# ChlADR2 (NADPH-dependent aldehyde reductase 2, chloroplastic) in Arabidopsis thaliana

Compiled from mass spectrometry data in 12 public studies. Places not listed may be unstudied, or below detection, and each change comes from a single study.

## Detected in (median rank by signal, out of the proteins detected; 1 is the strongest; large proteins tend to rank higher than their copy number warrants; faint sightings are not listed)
  seed: rank 1400 of 7800 (1 study)
  seedling (Arabidopsis thaliana with Actinacidiphila bryophytorum): rank 960 of 2400 (1 study)
  seedling (Arabidopsis thaliana with Actinacidiphila cocklensis): rank 970 of 2400 (1 study)
  seedling: rank 2400 of 4500 (6 studies, 930 to 4100)
  cell suspension culture: rank 2700 of 4800 (1 study)
  whole plant: rank 4900 of 10000 (1 study)

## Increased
  Cvi-0 vs Col-0, imbibed seeds, monosomal fraction [seeds of Arabidopsis thaliana accession Cvi-0 vs seeds of Arabidopsis thaliana accession Col-0]: 2.2× (n=3)
  Cvi-0 vs Col-0, imbibed seeds, polysomal fraction [seeds of Arabidopsis thaliana accession Cvi-0 vs seeds of Arabidopsis thaliana accession Col-0]: 2.2× (n=3)
  150 mM NaCl for 2 days vs untreated, in Col-0 [seedlings of Arabidopsis thaliana Col-0]: 4.5× (n=3)
  snap33-1 mutant vs wild type [12-day-old Arabidopsis thaliana seedlings]: 6.1× (n=3)
  var1-1 mutant vs wild type, under cold stress at 12 °C [whole Arabidopsis thaliana plants]: 2.1× (n=3)
  light-grown vs dark-grown [Arabidopsis thaliana cell suspension cultures]: 3.3× (n=4)
  carbon starvation vs control with carbon [Arabidopsis thaliana Col-0 plants]: 8.4× (n=4)
  nitrogen starvation vs control with nitrogen [Arabidopsis thaliana Col-0 plants]: 4.7× (n=4)
  carbon starvation vs control with carbon, in atg5 knockout [Arabidopsis thaliana plants]: 3.7× (n=4)
  nitrogen starvation vs control with nitrogen, in atg5 knockout [Arabidopsis thaliana plants]: 4.1× (n=4); this study has 4 more such comparisons

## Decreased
  chs5 mutant vs Col-0 wild type, both mock-inoculated [axenic Arabidopsis thaliana seedlings grown in vitro for 24 days]: 1.5× (n=3)